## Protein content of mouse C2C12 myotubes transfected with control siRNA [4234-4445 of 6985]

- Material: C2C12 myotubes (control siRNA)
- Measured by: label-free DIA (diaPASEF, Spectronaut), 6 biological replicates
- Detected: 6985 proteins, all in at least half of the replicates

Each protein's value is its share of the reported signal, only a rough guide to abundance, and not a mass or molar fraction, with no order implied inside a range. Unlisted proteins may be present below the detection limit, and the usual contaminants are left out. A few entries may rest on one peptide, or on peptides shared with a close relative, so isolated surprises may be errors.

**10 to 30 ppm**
- Abca5
- Abcd4
- Acss2
- Agpat2
- Akt1
- Aktip
- Aldh16a1
- Anapc5
- Ap4m1
- Arid1a
- Arl15
- Asah2
- Atg5
- Atp1a4
- Aurkb
- B3gat3
- Bdh1
- Borcs5
- Bsdc1
- Cbr4
- Ccdc88c
- Cd80
- Cdh11
- Cgnl1
- Chchd4
- Chmp5
- Chordc1
- Cnot7
- Cog2
- Cog4
- Cpeb2
- Crebbp
- Crot
- Ctps2
- Cuta
- Ddx41
- Dennd10
- Dhx16
- Dhx36
- Diablo
- Dnajc15
- Dock9
- Dolpp1
- Dpagt1
- Dtnbp1
- Dync1i1
- Eed
- Eefsec
- Ehmt2
- Eif2b4
- Eloa
- Elovl5
- Eml2
- Eya4
- Fahd1
- Fam241a
- Fen1
- Fgf21
- Fibp
- Filip1l
- Fkbp15
- Flrt2
- Fnbp1
- Frmd4a
- Frmd8
- Fst
- Galnt4
- Git2
- Gm27029
- Gnb4
- Gpalpp1
- Gpkow
- Gpx4
- Gripap1
- Gsdmd
- Gtpbp3
- Hcfc2
- Hid1
- Hmg20a
- Hsd3b7
- Hspbp1
- Icmt
- Ifi204
- Ifi30
- Igbp1
- Ints12
- Ints4
- Ints6
- Irf2bp1
- Kansl1
- Kctd5
- Kdsr
- Kiaa0319l
- Kirrel1
- Klf5
- Kras
- Lgals3bp
- Lrrc58
- Ltn1
- Lztfl1
- Map6
- Mapk3
- Mcoln1
- Mettl13
- Mettl26
- Mettl9
- Mgrn1
- Micu3
- Mob2
- Mon2
- Morf4l1
- Mrm3
- Msh6
- Msra
- Mtcl1
- Mvb12a
- Mvk
- Myo1b
- Myo5a
- Naaa
- Nagk
- Nampt
- Ndfip1
- Nol7
- Nubp2
- Nudt19
- Ogfr
- Oma1
- Ophn1
- Pak1ip1
- Pak4
- Pam
- Parp12
- Pex12
- Pex5
- Phf14
- Pkig
- Polr2i
- Polr2l
- Pon3
- Postn
- Ppm1a
- Ppm1f
- Ppm1l
- Ppp1r2
- Ppp5c
- Prdm2
- Prickle1
- Psenen
- Psme3ip1
- Ptdss1
- Ptk2
- Pum1
- Rab11a
- Rab27b
- Rbl2
- Rheb
- Ripk3
- Rrp7a
- Rsf1
- Rufy3
- Runx3
- Sardh
- Sdhaf3
- Serpinf1
- Slc25a16
- Slc35a1
- Sptlc1
- Stac3
- Stard13
- Stat1
- Synj2
- Taok2
- Tapbpl
- Tarbp2
- Tbc1d20
- Tbc1d5
- Tbk1
- Tead4
- Tent4b
- Tep1
- Thumpd3
- Timm17a
- Tjap1
- Tm7sf2
- Tmbim1
- Tmcc3
- Tmem126b
- Tmem175
- Tmtc4
- Tnc
- Tomm40l
- Topaz1
- Trappc12
- Tsc22d1
- Tyw1
- Ubr3
- Umps
- Utp6
- Vezf1
- Vps4a
- Wdr13
- Wdr47
- Wnt10a
- Xpo7
- Zc3h18
- Zcchc24
- Zdhhc5
- Zftraf1
- Zfyve1
- Zfyve16
- Znf598